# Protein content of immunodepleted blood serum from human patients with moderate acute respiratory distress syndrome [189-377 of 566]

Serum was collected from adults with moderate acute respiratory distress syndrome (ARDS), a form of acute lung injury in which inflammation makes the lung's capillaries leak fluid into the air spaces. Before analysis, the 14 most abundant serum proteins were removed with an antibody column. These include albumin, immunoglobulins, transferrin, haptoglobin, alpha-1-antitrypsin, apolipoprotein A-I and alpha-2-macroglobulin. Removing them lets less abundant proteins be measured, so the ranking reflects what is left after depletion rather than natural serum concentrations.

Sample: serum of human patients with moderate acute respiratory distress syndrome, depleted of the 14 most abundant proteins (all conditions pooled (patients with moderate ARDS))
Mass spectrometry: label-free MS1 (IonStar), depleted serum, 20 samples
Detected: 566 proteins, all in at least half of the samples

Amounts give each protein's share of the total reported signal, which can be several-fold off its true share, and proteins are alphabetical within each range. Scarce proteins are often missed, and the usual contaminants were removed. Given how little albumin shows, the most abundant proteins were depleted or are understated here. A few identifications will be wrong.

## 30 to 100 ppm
Actin, aortic smooth muscle (ACTA2) [P62736]; Beta-actin-like protein 2 (ACTBL2) [Q562R1]; Angiogenin (ANG) [P03950]; Aminopeptidase N (ANPEP) [P15144]; Apolipoprotein M (APOM) [O95445]; Beta-2-microglobulin (B2M) [P61769]; Carbonic anhydrase 2 (CA2) [P00918]; CD109 antigen (CD109) [Q6YHK3]; Scavenger receptor cysteine-rich type 1 protein M130 (CD163) [Q86VB7]; CD44 antigen (CD44) [P16070]; Cysteine-rich secretory protein 3 (CRISP3) [P54108]; Cartilage acidic protein 1 (CRTAC1) [Q9NQ79]; Macrophage colony-stimulating factor 1 receptor (CSF1R) [P07333]; Di-N-acetylchitobiase (CTBS) [Q01459]; EGF-containing fibulin-like extracellular matrix protein 1 (EFEMP1) [Q12805]; Coagulation factor XIII A chain (F13A1) [P00488]; Ficolin-2 (FCN2) [Q15485]; Gamma-glutamyl hydrolase (GGH) [Q92820]; Basement membrane-specific heparan sulfate proteoglycan core protein (HSPG2) [P98160]; Insulin-like growth factor 2 (IGF2) [P01344]; Insulin-like growth factor-binding protein 2 (IGFBP2) [P18065]; Insulin-like growth factor-binding protein 6 (IGFBP6) [P24592]; Phosphatidylcholine-sterol acyltransferase (LCAT) [P04180]; Mannosyl-oligosaccharide 1,2-alpha-mannosidase IA (MAN1A1) [P33908]; Mannan-binding lectin serine protease 2 (MASP2) [O00187]; Multiple inositol polyphosphate phosphatase 1 (MINPP1) [Q9UNW1]; Neuropilin-1 (NRP1) [O14786].
Procollagen C-endopeptidase enhancer 1 (PCOLCE) [Q15113]; Prenylcysteine oxidase 1 (PCYOX1) [Q9UHG3]; Xaa-Pro dipeptidase (PEPD) [P12955]; Platelet-activating factor acetylhydrolase (PLA2G7) [Q13093]; POTE ankyrin domain family member E (POTEE) [Q6S8J3]; POTE ankyrin domain family member F (POTEF) [A5A3E0]; Putative beta-actin-like protein 3 (POTEKP) [Q9BYX7]; Peroxiredoxin-2 (PRDX2) [P32119]; Prostaglandin-H2 D-isomerase (PTGDS) [P41222]; Receptor-type tyrosine-protein phosphatase eta (PTPRJ) [Q12913]; Ribonuclease pancreatic (RNASE1) [P07998]; Protein S100-A8 (S100A8) [P05109]; Protein S100-A9 (S100A9) [P06702]; Serum amyloid A-1 protein (SAA1) [P0DJI8]; Thrombospondin-2 (THBS2) [P35442]; Thrombospondin-4 (THBS4) [P35443]; Tenascin-X (TNXB) [P22105]; Vasorin (VASN) [Q6EMK4]; Vascular cell adhesion protein 1 (VCAM1) [P19320]; Pantetheinase (VNN1) [O95497].

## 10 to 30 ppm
Adenosine deaminase 2 (ADA2) [Q9NZK5]; A disintegrin and metalloproteinase with thrombospondin motifs 13 (ADAMTS13) [Q76LX8]; Adhesion G protein-coupled receptor F5 (ADGRF5) [Q8IZF2]; Adiponectin (ADIPOQ) [Q15848]; Fructose-bisphosphate aldolase A (ALDOA) [P04075]; Fructose-bisphosphate aldolase B (ALDOB) [P05062]; Amyloid-beta precursor protein (APP) [P05067]; ADP-ribosyl cyclase/cyclic ADP-ribose hydrolase 2 (BST1) [Q10588]; Catalase (CAT) [P04040]; C-C motif chemokine 14 (CCL14) [Q16627]; Complement component C1q receptor (CD93) [Q9NPY3]; Cadherin-1 (CDH1) [P12830]; Cadherin-13 (CDH13) [P55290]; Collagen alpha-1(XVIII) chain (COL18A1) [P39060]; Collagen alpha-3(VI) chain (COL6A3) [P12111]; Collectin-11 (COLEC11) [Q9BWP8]; Cathepsin D (CTSD) [P07339]; Dystroglycan 1 (DAG1) [Q14118]; Dipeptidase 2 (DPEP2) [Q9H4A9]; Autotaxin (ENPP2) [Q13822]; Fibrillin-1 (FBN1) [P35555].
Low affinity immunoglobulin gamma Fc region receptor II-a (FCGR2A) [P12318]; Low affinity immunoglobulin gamma Fc region receptor III-A (FCGR3A) [P08637]; Low affinity immunoglobulin gamma Fc region receptor III-B (FCGR3B) [O75015]; Fibrinogen beta chain (FGB) [P02675]; Fibrinogen gamma chain (FGG) [P02679]; Intercellular adhesion molecule 1 (ICAM1) [P05362]; Intercellular adhesion molecule 2 (ICAM2) [P13598]; Cation-independent mannose-6-phosphate receptor (IGF2R) [P11717]; Insulin-like growth factor-binding protein 4 (IGFBP4) [P22692]; Interleukin-1 receptor accessory protein (IL1RAP) [Q9NPH3]; Immunoglobulin superfamily containing leucine-rich repeat protein (ISLR) [O14498]; Immunoglobulin J chain (JCHAIN) [P01591]; Neutrophil gelatinase-associated lipocalin (LCN2) [P80188]; L-lactate dehydrogenase B chain (LDHB) [P07195]; Leukocyte immunoglobulin-like receptor subfamily A member 3 (LILRA3) [Q8N6C8]; Prolow-density lipoprotein receptor-related protein 1 (LRP1) [Q07954]; Lymphatic vessel endothelial hyaluronic acid receptor 1 (LYVE1) [Q9Y5Y7]; 72 kDa type IV collagenase (MMP2) [P08253]; Matrix metalloproteinase-9 (MMP9) [P14780]; Multimerin-1 (MMRN1) [Q13201]; Macrophage mannose receptor 1 (MRC1) [P22897].
Neural cell adhesion molecule 1 (NCAM1) [P13591]; Profilin-1 (PFN1) [P07737]; Plastin-3 (PLS3) [P13797]; POTE ankyrin domain family member I (POTEI) [P0CG38]; POTE ankyrin domain family member J (POTEJ) [P0CG39]; Bone marrow proteoglycan (PRG2) [P13727]; Endothelial protein C receptor (PROCR) [Q9UNN8]; Receptor-type tyrosine-protein phosphatase gamma (PTPRG) [P23470]; Poliovirus receptor (PVR) [P15151]; Retinoic acid receptor responder protein 2 (RARRES2) [Q99969]; Ribonuclease 4 (RNASE4) [P34096]; SPARC-like protein 1 (SPARCL1) [Q14515]; Secreted phosphoprotein 24 (SPP2) [Q13103]; Serglycin (SRGN) [P10124]; Transferrin receptor protein 1 (TFRC) [P02786]; Thrombospondin-3 (THBS3) [P49746]; Metalloproteinase inhibitor 1 (TIMP1) [P01033]; Tenascin (TNC) [P24821]; Putative tenascin-XA (TNXA) [Q16473]; Trem-like transcript 1 protein (TREML1) [Q86YW5]; Zinc finger and BTB domain-containing protein 34 (ZBTB34) [Q8NCN2].

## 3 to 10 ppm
Target of Nesh-SH3 (ABI3BP) [Q7Z7G0]; Angiotensin-converting enzyme (ACE) [P12821]; CD166 antigen (ALCAM) [Q13740]; Fructose-bisphosphate aldolase C (ALDOC) [P09972]; Pancreatic alpha-amylase (AMY2A) [P04746]; Alpha-amylase 2B (AMY2B) [P19961]; Amine oxidase [copper-containing] 3 (AOC3) [Q16853]; N-acetyllactosaminide beta-1,3-N-acetylglucosaminyltransferase 2 (B3GNT2) [Q9NY97]; Cell adhesion molecule 1 (CADM1) [Q9BY67]; Cadherin-2 (CDH2) [P19022]; Chitotriosidase-1 (CHIT1) [Q13231]; Contactin-1 (CNTN1) [Q12860]; Collagen alpha-1(I) chain (COL1A1) [P02452]; Collagen alpha-1(VI) chain (COL6A1) [P12109]; Macrophage colony-stimulating factor 1 (CSF1) [P09603]; Cathepsin S (CTSS) [P25774]; Neutrophil defensin 3 (DEFA3) [P59666]; Dipeptidyl peptidase 4 (DPP4) [P27487]; Desmoglein-2 (DSG2) [Q14126]; Epidermal growth factor receptor (EGFR) [P00533]; Alpha-enolase (ENO1) [P06733]; Endoplasmic reticulum aminopeptidase 2 (ERAP2) [Q6P179]; Exostosin-like 2 (EXTL2) [Q9UBQ6]; Fumarylacetoacetase (FAH) [P16930].
Extracellular serine/threonine protein kinase FAM20C (FAM20C) [Q8IXL6]; Fibroleukin (FGL2) [Q14314]; Vascular endothelial growth factor receptor 3 (FLT4) [P35916]; Ferritin light chain (FTL) [P02792]; Plasma alpha-L-fucosidase (FUCA2) [Q9BTY2]; N-acetylglucosamine-1-phosphotransferase subunit gamma (GNPTG) [Q9UJJ9]; Platelet glycoprotein VI (GP6) [Q9HCN6]; Glutathione S-transferase omega-1 (GSTO1) [P78417]; GDH/6PGL endoplasmic bifunctional protein (H6PD) [O95479]; Endoplasmin (HSP90B1) [P14625]; Hypoxia up-regulated protein 1 (HYOU1) [Q9Y4L1]; ICOS ligand (ICOSLG) [O75144]; Insulin-like growth factor 1 (IGF1) [P05019]; Insulin-like growth factor-binding protein 5 (IGFBP5) [P24593]; Insulin-like growth factor-binding protein 7 (IGFBP7) [Q16270]; Immunoglobulin heavy variable 5-51 (IGHV5-51) [A0A0C4DH38]; Interleukin-6 receptor subunit beta (IL6ST) [P40189]; Inhibin beta C chain (INHBC) [P55103]; Mast/stem cell growth factor receptor Kit (KIT) [P10721]; Putative keratin-87 protein (KRT87P) [A6NCN2]; Laminin subunit beta-1 (LAMB1) [P07942]; Lysosome-associated membrane glycoprotein 1 (LAMP1) [P11279]; Lysosome-associated membrane glycoprotein 2 (LAMP2) [P13473]; L-lactate dehydrogenase A chain (LDHA) [P00338].
Leukotriene A-4 hydrolase (LTA4H) [P09960]; Latent-transforming growth factor beta-binding protein 1 (LTBP1) [Q14766]; Alpha-mannosidase 2 (MAN2A1) [Q16706]; Multiple epidermal growth factor-like domains protein 8 (MEGF8) [Q7Z7M0]; Myeloperoxidase (MPO) [P05164]; Alpha-N-acetylglucosaminidase (NAGLU) [P54802]; Nidogen-1 (NID1) [P14543]; Out at first protein homolog (OAF) [Q86UD1]; P04745; Phosphatidylethanolamine-binding protein 4 (PEBP4) [Q96S96]; Phospholipid transfer protein (PLTP) [P55058]; Serum paraoxonase/lactonase 3 (PON3) [Q15166]; Periostin (POSTN) [Q15063]; Peptidyl-prolyl cis-trans isomerase A (PPIA) [P62937]; Peroxiredoxin-6 (PRDX6) [P30041]; Receptor-type tyrosine-protein phosphatase S (PTPRS) [Q13332]; Roundabout homolog 4 (ROBO4) [Q8WZ75]; Serum amyloid A-2 protein (SAA2) [P0DJI9]; Methanethiol oxidase (SELENBP1) [Q13228]; Plasminogen activator inhibitor 1 (SERPINE1) [P05121]; Amino acid transporter heavy chain SLC3A2 (SLC3A2) [P08195]; Superoxide dismutase [Cu-Zn] (SOD1) [P00441]; Extracellular superoxide dismutase [Cu-Zn] (SOD3) [P08294]; Soluble scavenger receptor cysteine-rich domain-containing protein SSC5D (SSC5D) [A1L4H1].
Trichohyalin (TCHH) [Q07283]; Metalloproteinase inhibitor 2 (TIMP2) [P16035]; Transketolase (TKT) [P29401]; Thymosin beta-4 (TMSB4X) [P62328]; Ubiquitin-ribosomal protein eL40 fusion protein (UBA52) [P62987].

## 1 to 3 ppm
Angiopoietin-related protein 3 (ANGPTL3) [Q9Y5C1]; Receptor-type tyrosine-protein phosphatase F (PTPRF) [P10586].